Cyp2j6 (Cytochrome P450 2J6) in Mus musculus [O54750]

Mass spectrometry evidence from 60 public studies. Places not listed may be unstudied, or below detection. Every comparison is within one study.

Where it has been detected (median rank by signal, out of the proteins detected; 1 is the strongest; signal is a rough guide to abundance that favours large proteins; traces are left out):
- intestinal organoids [#1600 of 4600 (3 studies, 680 to 1600)]
- jejunum [#2100 of 6700 (2 studies, 1800 to 2500)]
- intestinal epithelial cells [#2200 of 7300 (1 study)]
- B16 cells [#2200 of 5600 (1 study)]
- reprogrammed hepatocytes [#2000 of 3800 (1 study)]
- small intestine epithelium [#2200 of 4200 (2 studies, 2100 to 2200)]
- gastric epithelial cells [#2200 of 4400 (1 study)]
- hepatocytes [#2900 of 7100 (2 studies, 2100 to 3600)]
- small intestine [#2500 of 5200 (1 study)]
- B16-F10 cells [#3100 of 7400 (1 study)]
- NCU10K cells [#2300 of 3600 (1 study)]
- intestine [#3000 of 5300 (2 studies, 1600 to 4400)]
- brain endothelial cells [#3600 of 7200 (1 study)]
- dorsal root ganglion [#4100 of 8800 (2 studies, 3700 to 4500)]
- kidney [#3600 of 6800 (7 studies, 2600 to 6100)]
- liver [#3400 of 6100 (20 studies, middle half 2500 to 3800)]
- stomach [#4400 of 7700 (3 studies, 4300 to 4500)]
- kidney tubules [#4200 of 6600 (1 study)]
- brain [#4900 of 7700 (4 studies, 4300 to 7400)]
- colon epithelial cells [#5200 of 7700 (1 study)]
- fibroblasts [#5500 of 7900 (1 study)]

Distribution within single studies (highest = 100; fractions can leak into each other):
- liver 100, kidney 49, brain 29
- small intestine 100, stomach 49, large intestine 30

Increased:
- Compound 27 Elovl1 inhibitor (5 days) vs vehicle, in cytoplasmic fraction of bone marrow cells from INR leukemic mice co-cultured with bone marrow endothelial cells: 2.4-fold (n=3)
- Compound 27 Elovl1 inhibitor (7 days) vs vehicle, in membrane fraction of bone marrow cells from INR leukemic mice co-cultured with bone marrow endothelial cells: 3.1-fold (n=3)
- 4 weeks vs 1 week of age, in brain of C57BL/6J mice: 1.8-fold (n=9)
- wild-type C. rodentium-attached cells (6 dpi) vs uninfected, in EpCAM+ colonic epithelial cells sorted from distal colon of C57BL/6 mice: 2.7-fold (n=3)
- CRM12 C. rodentium-attached cells (6 dpi) vs uninfected, in EpCAM+ colonic epithelial cells sorted from distal colon of C57BL/6 mice: 2.5-fold (n=3)
- C. rodentium-attached vs non-attached cells, wild-type infection at 6 dpi, in EpCAM+ colonic epithelial cells sorted from distal colon of C57BL/6 mice: 1.4-fold (n=3)
- C. rodentium-attached vs non-attached cells, CRM12 infection at 6 dpi, in EpCAM+ colonic epithelial cells sorted from distal colon of C57BL/6 mice: 1.3-fold (n=3)
- day 3 vs day 0 of reprogramming, wild-type, in mouse embryonic fibroblasts and early iPSC colonies during reprogramming with Yamanaka factors: 3-fold (n=3)
- day 3 vs day 0 of reprogramming, CYLD-deficient, in mouse embryonic fibroblasts and early iPSC colonies during reprogramming with Yamanaka factors: 1.9-fold (n=3)
- wild-type Citrobacter rodentium infection vs uninfected, in intestinal epithelial cells isolated from the colon of mice: 1.9-fold (n=2)
- differentiated enterocyte-like state (Wnt inhibition with IWP-2) vs crypt-like state (Wnt stimulation with CHIR99021), in mini-gut organoids grown from mouse Lgr5+ intestinal stem cells in Matrigel: 7-fold (n=3)
- differentiated (Wnt inhibition, IWP-2) vs crypt-like (Wnt stimulation, CHIR99021), in mini-gut organoids grown in Matrigel from mouse Lgr5+ intestinal stem cells: 6.9-fold (n=3)
- hepatocyte Tsc1 knockout vs wild type, in livers of adult female mice after 24 h fasting: 1.4-fold (n=4)
- hepatocyte Tsc1 knockout with RagA GTP vs wild type, in livers of adult female mice after 24 h fasting: 1.3-fold (n=4)
- hepatocyte-specific Atg7 knockout vs control, in cytoplasmic fraction of livers from 3-month-old C57BL/6 mice: 2.6-fold
- Adh5 knockout vs wild type, both bleomycin-treated, in lung of adult C57BL/6J mice: 1.5-fold (n=3)

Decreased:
- Hpb infection (day 14) vs naive, in control mice, in duodenum of adult MCPT5WT x ST2f/f littermate control mice: 2.1-fold (n=4)
- medium from Atg7 knockout adipocytes vs medium from wild type adipocytes, both on high-fat diet, in medium conditioned for 24 h by gonadal white adipose tissue adipocytes from high-fat-diet-fed mice: 1.8-fold (n=4)
- CGI-58 ASO vs control ASO, both on CDAHFD, in liver of mice fed a choline-deficient, L-amino acid-defined, high-fat diet: 3-fold (n=6)
- NPLC0393 vs no NPLC0393, both with CCl4, in liver of male C57BL/6 mice: 1.3-fold (n=3)
- deprescribed polypharmacy vs continued polypharmacy, in liver of aged male C57BL/6J mice: 2.1-fold (n=8)
- liver-specific Lonp1 knockout vs wild type, in liver of mice: 2.5-fold (n=3)
- C26 tumour-bearing cachexia vs PBS control, both vehicle-treated, in liver of adult male CD2F1 mice: 2.2-fold (n=4)
- bleomycin (21 days) vs PBS, in wild type, in lung of adult C57BL/6J mice: 1.5-fold (n=3)
- 14-week-old vs 4-week-old females, in sciatic nerve of C57BL/6J mice: 1.6-fold (n=3)

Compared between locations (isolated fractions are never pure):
- dorsal spinal cord vs dorsal root ganglia, in Mus musculus: 1.6-fold lower (n=6)
- liver vs brain, in Mus musculus: 3.4-fold higher (n=2)